# Actin-related protein 10, isoform A (Arp10), Drosophila melanogaster

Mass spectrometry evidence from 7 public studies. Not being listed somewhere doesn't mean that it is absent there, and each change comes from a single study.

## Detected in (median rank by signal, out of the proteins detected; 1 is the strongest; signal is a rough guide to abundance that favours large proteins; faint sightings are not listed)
prepupa [rank 2500 of 6900 (1 study)]
S2R+ cells [rank 2500 of 4200 (1 study)]
larva [rank 2800 of 5100 (2 studies, 2800 to 2900)]
head [rank 3000 of 5800 (2 studies, 2900 to 3200)]

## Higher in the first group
P. entomophila infection (16 h) vs uninfected — dissected guts of adult female Drosophila melanogaster — 1.5× (n=5)
salm knockdown vs wild type — indirect flight muscles of adult Drosophila melanogaster — 1.6× (n=2)